**Virotrap interactors of the CAPRIN1 N-terminal proteoform versus full-length CAPRIN1 in human HEK293T cells**

CAPRIN1 is a cytoplasmic RNA-binding protein that associates with G3BP1 and takes part in stress granules and translational control. Baits fused to HIV-1 GAG were packed into virus-like particles that bud from transfected HEK293T cells, and particles carrying the bait's partners were captured from the medium via a FLAG-tagged envelope protein. The full-length protein is compared with an N-terminal proteoform of the same gene.

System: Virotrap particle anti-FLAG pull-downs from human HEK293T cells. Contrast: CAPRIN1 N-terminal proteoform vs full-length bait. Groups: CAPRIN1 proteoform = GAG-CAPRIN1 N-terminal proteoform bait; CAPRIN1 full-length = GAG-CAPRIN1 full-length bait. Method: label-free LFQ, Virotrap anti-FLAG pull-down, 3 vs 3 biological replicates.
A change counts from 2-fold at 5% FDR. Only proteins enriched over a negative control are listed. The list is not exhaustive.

Of 537 proteins tested, none was higher and 1 lower in “CAPRIN1 proteoform” than in “CAPRIN1 full-length”.

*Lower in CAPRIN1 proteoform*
UEVLD [Q8IX04] [2.5x, 2/2 agree]

The two forms share almost all of their partners; UEVLD, an inactive ubiquitin-conjugating enzyme variant, is lower with the proteoform.